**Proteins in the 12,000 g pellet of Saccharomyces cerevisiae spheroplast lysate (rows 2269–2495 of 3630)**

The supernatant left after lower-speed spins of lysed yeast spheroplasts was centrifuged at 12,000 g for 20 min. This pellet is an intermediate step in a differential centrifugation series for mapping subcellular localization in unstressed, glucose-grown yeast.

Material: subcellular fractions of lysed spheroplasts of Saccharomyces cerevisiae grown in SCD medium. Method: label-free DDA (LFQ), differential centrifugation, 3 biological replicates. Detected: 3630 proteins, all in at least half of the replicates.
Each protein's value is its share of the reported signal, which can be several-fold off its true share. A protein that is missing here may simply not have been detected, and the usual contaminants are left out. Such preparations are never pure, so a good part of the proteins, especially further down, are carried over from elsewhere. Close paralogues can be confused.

2269. TAN1, tRNA acetyltransferase TAN1	33 ppm, annotated in: cytoplasm and nucleus
2270. GIM4, Prefoldin subunit 2	33 ppm, annotated in: cytoplasm
2271. CEG1, mRNA-capping enzyme subunit alpha	33 ppm, annotated in: nucleus
2272. PAN6, Pantoate--beta-alanine ligase	33 ppm, annotated in: cytoplasm and nucleus
2273. STB3, Protein STB3	33 ppm, annotated in: cytoplasm
2274. SOL2, 6-phosphogluconolactonase-like protein 2	33 ppm, annotated in: cytoplasm
2275. YEH1, Sterol esterase 1	33 ppm, annotated in: lipid droplet and membrane
2276. YJL193W, Uncharacterized transporter YJL193W	33 ppm, annotated in: membrane
2277. MET30, F-box protein MET30	33 ppm, annotated in: cytoplasm and nucleus
2278. REF2, RNA end formation protein 2	33 ppm, annotated in: nucleus
2279. YJR124C, Uncharacterized membrane protein YJR124C	33 ppm, annotated in: membrane
2280. PRM5, Pheromone-regulated membrane protein 5	33 ppm, annotated in: membrane
2281. MEC1, Serine/threonine-protein kinase MEC1	33 ppm, annotated in: nucleus
2282. HER1, HMG2-induced ER-remodeling protein 1	33 ppm, annotated in: cytoplasm
2283. PUT1, Proline dehydrogenase, mitochondrial	32 ppm, annotated in: mitochondrion
2284. YDR090C, Uncharacterized membrane protein YDR090C	32 ppm, annotated in: cell membrane
2285. YTA6, Probable 26S proteasome subunit YTA6	32 ppm
2286. PSR1, Phosphatase PSR1	32 ppm, annotated in: cell membrane
2287. BNA4, Kynurenine 3-monooxygenase	32 ppm, annotated in: mitochondrion
2288. SGT1, Protein SGT1	32 ppm
2289. BUD3, Bud site selection protein 3	32 ppm
2290. TCO89, Target of rapamycin complex 1 subunit TCO89	32 ppm, annotated in: cell membrane and vacuole
2291. FZO1, Mitofusin FZO1	32 ppm, annotated in: mitochondrion
2292. MCM7, DNA replication licensing factor MCM7	32 ppm, annotated in: cytoplasm and nucleus
2293. YDR132C, Uncharacterized protein YDR132C	32 ppm, annotated in: cytoplasm and nucleus
2294. EXO70, Exocyst complex component EXO70	32 ppm, annotated in: cytoplasmic vesicle and secretory vesicle
2295. BPL1, Biotin--protein ligase	32 ppm, annotated in: cytoplasm
2296. GSC2, 1,3-beta-glucan synthase component GSC2	32 ppm, annotated in: membrane
2297. VPS38, Vacuolar protein sorting-associated protein 38	32 ppm, annotated in: Golgi and endosome membrane
2298. BIM1, Protein BIM1	32 ppm, annotated in: cytoplasm and cytoskeleton
2299. BUD14, Bud site selection protein 14	32 ppm
2300. INO80, Chromatin-remodeling ATPase INO80	32 ppm, annotated in: nucleus
2301. SLY41, Uncharacterized transporter SLY41	32 ppm, annotated in: membrane
2302. APM1, AP-1 complex subunit mu-1-I	32 ppm, annotated in: cytoplasmic vesicle and clathrin-coated vesicle membrane
2303. SOG2, Leucine-rich repeat-containing protein SOG2	32 ppm, annotated in: cytoplasm
2304. PPH21, Serine/threonine-protein phosphatase PP2A-1 catalytic subunit	32 ppm
2305. SIR3, Regulatory protein SIR3	32 ppm, annotated in: nucleus
2306. SOK2, Protein SOK2	32 ppm, annotated in: nucleus
2307. SDS22, Protein phosphatase 1 regulatory subunit SDS22	32 ppm, annotated in: nucleus
2308. RGC1, Regulator of the glycerol channel 1	32 ppm, annotated in: cytoplasm
2309. ALG6, Dolichyl pyrophosphate Man9GlcNAc2 alpha-1,3-glucosyltransferase	32 ppm, annotated in: endoplasmic reticulum
2310. FMP27, Protein FMP27, mitochondrial	32 ppm, annotated in: cell membrane and endoplasmic reticulum
2311. PMU1, Probable phosphoglycerate mutase PMU1	32 ppm, annotated in: cytoplasm and nucleus
2312. MPS3, Spindle pole body assembly component MPS3	32 ppm, annotated in: nucleus and cytoplasm
2313. ALG13, UDP-N-acetylglucosamine transferase subunit ALG13	32 ppm, annotated in: endoplasmic reticulum
2314. YMD8, Putative nucleotide-sugar transporter YMD8	32 ppm, annotated in: Golgi and cytoplasmic vesicle
2315. BSP1, F-actin capping regulator BSP1	32 ppm, annotated in: cytoplasm and cytoskeleton
2316. CEP3, Centromere DNA-binding protein complex CBF3 subunit B	31 ppm, annotated in: nucleus and chromosome
2317. AGP2, General amino acid permease AGP2	31 ppm, annotated in: membrane
2318. RBS1, RNA-binding suppressor of PAS kinase protein 1	31 ppm, annotated in: cytoplasm
2319. ELF1, Transcription elongation factor 1	31 ppm, annotated in: nucleus
2320. ORC1, Origin recognition complex subunit 1	31 ppm, annotated in: nucleus
2321. TY2B-OR1, Transposon Ty2-OR1 Gag-Pol polyprotein	31 ppm, annotated in: cytoplasm and nucleus
2322. CSE1, Importin alpha re-exporter	31 ppm, annotated in: cytoplasm and nucleus
2323. LRS4, Monopolin complex subunit LRS4	31 ppm, annotated in: nucleus and nucleolus
2324. DMA1, E3 ubiquitin-protein ligase DMA1	31 ppm, annotated in: cytoplasm
2325. DUG2, Probable di- and tripeptidase DUG2	31 ppm, annotated in: cytoplasm and nucleus
2326. STE23, A-factor-processing enzyme	31 ppm, annotated in: membrane
2327. PUT4, Proline-specific permease	31 ppm, annotated in: membrane
2328. MLP1, Protein MLP1	31 ppm, annotated in: nucleus and nuclear pore complex
2329. KAE1, tRNA N6-adenosine threonylcarbamoyltransferase	31 ppm, annotated in: cytoplasm and nucleus
2330. TFB2, General transcription and DNA repair factor IIH subunit TFB2	31 ppm, annotated in: nucleus
2331. BNA6, Nicotinate-nucleotide pyrophosphorylase [carboxylating]	31 ppm, annotated in: cytoplasm and nucleus
2332. AXL2, Axial budding pattern protein 2	31 ppm, annotated in: cell membrane
2333. TFB4, General transcription and DNA repair factor IIH subunit TFB4	31 ppm, annotated in: nucleus
2334. GTR1, GTP-binding protein GTR1	31 ppm, annotated in: vacuole
2335. NHA1, Na(+)/H(+) antiporter	31 ppm, annotated in: cell membrane
2336. GRE3, NADPH-dependent aldose reductase GRE3	31 ppm, annotated in: cytoplasm and nucleus
2337. RTC1, Restriction of telomere capping protein 1	31 ppm, annotated in: vacuole
2338. ENT2, Epsin-2	31 ppm, annotated in: cytoplasm and membrane
2339. FIP1, Pre-mRNA polyadenylation factor FIP1	31 ppm, annotated in: nucleus
2340. CAP2, F-actin-capping protein subunit beta	31 ppm, annotated in: cytoplasm and cytoskeleton
2341. SGD1, Suppressor of glycerol defect protein 1	31 ppm, annotated in: nucleus and nucleolus
2342. SRB6, Mediator of RNA polymerase II transcription subunit 22	31 ppm, annotated in: nucleus
2343. ELM1, Serine/threonine-protein kinase ELM1	31 ppm
2344. YJR015W, Uncharacterized endoplasmic reticulum membrane protein YJR015W	31 ppm, annotated in: endoplasmic reticulum
2345. YPL247C, WD repeat-containing protein YPL247C	31 ppm, annotated in: cytoplasm and nucleus
2346. VPS20, Vacuolar protein sorting-associated protein 20	31 ppm, annotated in: endosome membrane and vacuole
2347. MSL5, Branchpoint-bridging protein	31 ppm, annotated in: nucleus
2348. CDC4, Cell division control protein 4	31 ppm, annotated in: nucleus
2349. YBL028C, UPF0642 protein YBL028C	31 ppm
2350. SNF5, SWI/SNF chromatin-remodeling complex subunit SNF5	31 ppm, annotated in: nucleus
2351. KIC1, Serine/threonine-protein kinase KIC1	31 ppm
2352. NUR1, Nuclear rim protein 1	31 ppm, annotated in: nucleus
2353. ASF1, Histone chaperone ASF1	31 ppm, annotated in: nucleus
2354. VPS51, Vacuolar protein sorting-associated protein 51	31 ppm, annotated in: Golgi and endosome membrane
2355. UBR1, E3 ubiquitin-protein ligase UBR1	31 ppm
2356. RRP36, rRNA biogenesis protein RRP36	30 ppm, annotated in: nucleus and nucleolus
2357. NAM8, Protein NAM8	30 ppm
2358. INO2, Protein INO2	30 ppm, annotated in: nucleus
2359. PUF2, mRNA-binding protein PUF2	30 ppm, annotated in: cytoplasm
2360. FEN2, Pantothenate transporter FEN2	30 ppm, annotated in: cell membrane
2361. NRT1, Nicotinamide riboside transporter 1	30 ppm, annotated in: cell membrane
2362. SRB5, Mediator of RNA polymerase II transcription subunit 18	30 ppm, annotated in: nucleus
2363. VPS64, Vacuolar protein sorting-associated protein 64	30 ppm, annotated in: endoplasmic reticulum
2364. TFC7, Transcription factor tau 55 kDa subunit	30 ppm, annotated in: nucleus
2365. MCM5, Minichromosome maintenance protein 5	30 ppm, annotated in: nucleus
2366. TAF7, Transcription initiation factor TFIID subunit 7	30 ppm, annotated in: nucleus
2367. TOF2, Topoisomerase 1-associated factor 2	30 ppm, annotated in: nucleus
2368. AIM29, Altered inheritance rate of mitochondria protein 29	30 ppm, annotated in: cytoplasm
2369. TAT2, Tryptophan permease	30 ppm, annotated in: membrane
2370. EOS1, N-glycosylation protein EOS1	30 ppm, annotated in: endoplasmic reticulum
2371. LEA1, U2 small nuclear ribonucleoprotein A'	30 ppm, annotated in: nucleus
2372. CSN12, Cop9 signalosome complex subunit 12	30 ppm, annotated in: cytoplasm and nucleus
2373. PDR12, ATP-dependent permease PDR12	30 ppm, annotated in: cell membrane
2374. RTG1, Retrograde regulation protein 1	30 ppm, annotated in: nucleus
2375. SNU71, U1 small nuclear ribonucleoprotein component SNU71	30 ppm, annotated in: cytoplasm and nucleus
2376. SIF2, SIR4-interacting protein SIF2	30 ppm, annotated in: nucleus
2377. GLO1, Glyoxalase I	30 ppm
2378. CDC13, Cell division control protein 13	30 ppm, annotated in: chromosome and telomere
2379. PBA1, Proteasome chaperone 1	30 ppm, annotated in: cytoplasm
2380. RPP1, Ribonuclease P/MRP protein subunit RPP1	30 ppm, annotated in: nucleus
2381. TPS2, Trehalose-phosphatase	30 ppm, annotated in: cytoplasm
2382. SMB1, Small nuclear ribonucleoprotein-associated protein B	30 ppm, annotated in: nucleus and cytoplasm
2383. SPB4, ATP-dependent rRNA helicase SPB4	30 ppm, annotated in: nucleus and nucleolus
2384. SSL2, General transcription and DNA repair factor IIH helicase/translocase subunit XPB/SSL2	30 ppm, annotated in: nucleus
2385. CSF1, Protein CSF1	30 ppm, annotated in: cell membrane and endoplasmic reticulum
2386. TGL3, Triacylglycerol lipase 3	30 ppm, annotated in: lipid droplet
2387. ADE8, Phosphoribosylglycinamide formyltransferase	30 ppm
2388. ORC6, Origin recognition complex subunit 6	30 ppm, annotated in: nucleus
2389. PFS2, Polyadenylation factor subunit 2	30 ppm, annotated in: nucleus
2390. TRM8, tRNA (guanine-N(7)-)-methyltransferase	30 ppm, annotated in: nucleus
2391. CRT10, Protein CRT10	30 ppm
2392. YJL049W, Uncharacterized protein YJL049W	30 ppm
2393. RRP46, Exosome complex component RRP46	30 ppm, annotated in: cytoplasm and nucleus
2394. HOS2, Probable histone deacetylase HOS2	30 ppm, annotated in: nucleus
2395. EGT2, Protein EGT2	29 ppm, annotated in: secreted and cell wall
2396. DUF1, DUB-associated factor 1	29 ppm, annotated in: cytoplasm
2397. YMR160W, Uncharacterized protein YMR160W	29 ppm
2398. PNP1, Purine nucleoside phosphorylase	29 ppm
2399. YHC1, U1 small nuclear ribonucleoprotein C	29 ppm, annotated in: nucleus
2400. FAB1, 1-phosphatidylinositol 3-phosphate 5-kinase FAB1	29 ppm, annotated in: vacuole and endosome membrane
2401. APM4, AP-2 complex subunit mu	29 ppm, annotated in: membrane and clathrin-coated pit
2402. RXT3, Transcriptional regulatory protein RXT3	29 ppm, annotated in: nucleus
2403. YJL206C, Putative transcriptional regulatory protein YJL206C	29 ppm, detected in 2 of 3, annotated in: nucleus
2404. RAT1, 5'-3' exoribonuclease 2	29 ppm, annotated in: nucleus
2405. IGO2, mRNA stability protein IGO2	29 ppm, annotated in: cytoplasm and nucleus
2406. PPN2, Zinc-dependent endopolyphosphatase	29 ppm, annotated in: vacuole
2407. TWF1, Twinfilin-1	29 ppm, annotated in: cytoplasm and cytoskeleton
2408. RIM20, pH-response regulator protein palA/RIM20	29 ppm, annotated in: cytoplasm and nucleus
2409. FAL1, ATP-dependent RNA helicase FAL1	29 ppm, annotated in: nucleus and nucleolus
2410. GIP4, GLC7-interacting protein 4	29 ppm, annotated in: cytoplasm
2411. SAT4, Serine/threonine-protein kinase HAL4/SAT4	29 ppm
2412. GCN5, Histone acetyltransferase GCN5	29 ppm, annotated in: nucleus and cytoplasm
2413. YLL032C, KH domain-containing protein YLL032C	29 ppm, annotated in: cytoplasm
2414. VPS62, Vacuolar protein sorting-associated protein 62	29 ppm, annotated in: membrane
2415. HRT1, RING-box protein HRT1	29 ppm, annotated in: cytoplasm and nucleus
2416. TCA17, TRAPP-associated protein TCA17	29 ppm, annotated in: Golgi
2417. CKI1, Choline kinase	29 ppm, annotated in: cytoplasm
2418. FAF1, Protein FAF1	29 ppm, annotated in: nucleus and nucleolus
2419. POP6, Ribonucleases P/MRP protein subunit POP6	29 ppm, annotated in: nucleus
2420. AIM2, Protein AIM2	29 ppm, annotated in: cytoplasm
2421. PRY2, Protein PRY2	29 ppm, annotated in: secreted
2422. SUM1, Suppressor of mar1-1 protein	29 ppm, annotated in: nucleus
2423. RTT103, Regulator of Ty1 transposition protein 103	29 ppm, annotated in: nucleus
2424. RAI1, Decapping nuclease RAI1	29 ppm, annotated in: nucleus
2425. SPT7, SAGA complex subunit SPT7	29 ppm, annotated in: nucleus
2426. SWC4, SWR1-complex protein 4	29 ppm, annotated in: nucleus
2427. YCR023C, Major facilitator superfamily domain-containing protein YCR023C	29 ppm, annotated in: membrane
2428. MSC2, Probable zinc transporter MSC2	29 ppm, annotated in: endoplasmic reticulum and nucleus
2429. YLR001C, FAS1 domain-containing protein YLR001C	29 ppm, annotated in: vacuole
2430. RIB5, Riboflavin synthase	29 ppm
2431. NKP1, Inner kinetochore subunit NKP1	29 ppm, detected in 2 of 3, annotated in: nucleus and chromosome
2432. NNF2, Protein NNF2	29 ppm, annotated in: endoplasmic reticulum
2433. TOA2, Transcription initiation factor IIA subunit 2	28 ppm, annotated in: cytoplasm and nucleus
2434. AXL1, Putative protease AXL1	28 ppm, annotated in: bud neck
2435. PYC1, Pyruvate carboxylase 1	28 ppm, annotated in: cytoplasm
2436. MED8, Mediator of RNA polymerase II transcription subunit 8	28 ppm, annotated in: nucleus
2437. SKI7, Superkiller protein 7	28 ppm, annotated in: cytoplasm
2438. GTR2, GTP-binding protein GTR2	28 ppm, annotated in: vacuole
2439. YMC1, Mitochondrial glycine transporter YMC1	28 ppm, detected in 2 of 3, annotated in: mitochondrion
2440. CSE2, Mediator of RNA polymerase II transcription subunit 9	28 ppm, annotated in: nucleus
2441. YEL043W, Uncharacterized protein YEL043W	28 ppm
2442. POL32, DNA polymerase delta subunit 3	28 ppm, annotated in: nucleus
2443. ECO1, N-acetyltransferase ECO1	28 ppm, annotated in: nucleus
2444. YNL035C, Uncharacterized WD repeat-containing protein YNL035C	28 ppm
2445. ZRG17, Protein ZRG17	28 ppm, annotated in: endoplasmic reticulum
2446. YNL108C, Uncharacterized protein YNL108C	28 ppm
2447. SVP26, Protein SVP26	28 ppm, annotated in: Golgi
2448. LSB6, Phosphatidylinositol 4-kinase LSB6	28 ppm, annotated in: cell membrane and vacuole
2449. UPC2, Sterol uptake control protein 2	28 ppm, annotated in: nucleus
2450. RTT10, tRNA (34-2'-O)-methyltransferase regulator RTT10	28 ppm, annotated in: cytoplasm and endosome
2451. GTS1, Protein GTS1	28 ppm, annotated in: nucleus
2452. TOM40, Mitochondrial import receptor subunit TOM40	28 ppm, annotated in: mitochondrion
2453. SMX3, Small nuclear ribonucleoprotein F	28 ppm, annotated in: nucleus and cytoplasm
2454. SSN2, Mediator of RNA polymerase II transcription subunit 13	28 ppm, annotated in: nucleus
2455. SPT4, Transcription elongation factor SPT4	28 ppm, annotated in: nucleus and chromosome
2456. SPT14, Phosphatidylinositol N-acetylglucosaminyltransferase GPI3 subunit	28 ppm, annotated in: endoplasmic reticulum
2457. PPT1, Serine/threonine-protein phosphatase T	28 ppm, annotated in: nucleus
2458. ITC1, Imitation switch two complex protein 1	28 ppm, annotated in: nucleus
2459. SWI1, SWI/SNF chromatin-remodeling complex subunit SWI1	28 ppm, annotated in: nucleus
2460. CWC2, Pre-mRNA-splicing factor CWC2	28 ppm, annotated in: nucleus
2461. TYR1, Prephenate dehydrogenase [NADP(+)]	28 ppm
2462. PRR1, Serine/threonine-protein kinase PRR1	28 ppm, annotated in: cytoplasm
2463. UBP8, Ubiquitin carboxyl-terminal hydrolase 8	28 ppm, annotated in: nucleus
2464. CPR4, Peptidyl-prolyl cis-trans isomerase CPR4	28 ppm, annotated in: membrane
2465. SEG1, Eisosome protein SEG1	28 ppm, annotated in: cell membrane
2466. RTT107, Regulator of Ty1 transposition protein 107	28 ppm, annotated in: nucleus
2467. IES1, Ino eighty subunit 1	28 ppm, annotated in: nucleus
2468. NMA2, Nicotinamide/nicotinic acid mononucleotide adenylyltransferase 2	28 ppm, annotated in: nucleus
2469. TAH18, NADPH-dependent diflavin oxidoreductase 1	27 ppm, annotated in: cytoplasm and mitochondrion
2470. TMA64, Translation machinery-associated protein 64	27 ppm
2471. SEG2, Eisosome protein SEG2	27 ppm, annotated in: cell membrane
2472. YSP2, Membrane-anchored lipid-binding protein YSP2	27 ppm, annotated in: mitochondrion and endoplasmic reticulum
2473. YAK1, Dual specificity protein kinase YAK1	27 ppm, annotated in: cytoplasm and nucleus
2474. AIM21, Altered inheritance of mitochondria protein 21	27 ppm, annotated in: cytoplasm and cytoskeleton
2475. SRF1, Regulator of phospholipase D SRF1	27 ppm, annotated in: membrane
2476. HTL1, High temperature lethal protein 1	27 ppm, annotated in: nucleus
2477. YOL057W, Probable dipeptidyl peptidase 3	27 ppm, annotated in: cytoplasm
2478. PRP8, Pre-mRNA-splicing factor 8	27 ppm, annotated in: nucleus
2479. LCB5, Sphingoid long chain base kinase 5	27 ppm, annotated in: Golgi
2480. MSS18, Protein MSS18	27 ppm, detected in 2 of 3, annotated in: mitochondrion
2481. CMK2, Calcium/calmodulin-dependent protein kinase II	27 ppm
2482. MET5, Sulfite reductase [NADPH] subunit beta	27 ppm, annotated in: cytoplasm
2483. YNL095C, Uncharacterized transporter YNL095C	27 ppm, annotated in: membrane
2484. ENV10, SRP-independent targeting protein 2	27 ppm, annotated in: endoplasmic reticulum
2485. MXR1, Peptide methionine sulfoxide reductase	27 ppm
2486. ALG14, UDP-N-acetylglucosamine transferase subunit ALG14	27 ppm, annotated in: endoplasmic reticulum and nucleus
2487. KHA1, K(+)/H(+) antiporter 1	27 ppm, annotated in: membrane
2488. SCH9, Serine/threonine-protein kinase SCH9	27 ppm
2489. RCR1, Protein RCR1	27 ppm, annotated in: endoplasmic reticulum
2490. PRP40, Pre-mRNA-processing protein PRP40	27 ppm, annotated in: nucleus
2491. SEN2, tRNA-splicing endonuclease subunit SEN2	27 ppm, annotated in: nucleus and endomembrane system
2492. TRM2, tRNA (uracil(54)-C(5))-methyltransferase	27 ppm
2493. NCE103, Carbonic anhydrase	27 ppm, annotated in: cytoplasm and nucleus
2494. YOL036W, Uncharacterized protein YOL036W	27 ppm
2495. SPT3, SAGA complex subunit SPT3	27 ppm, annotated in: nucleus and cytoplasm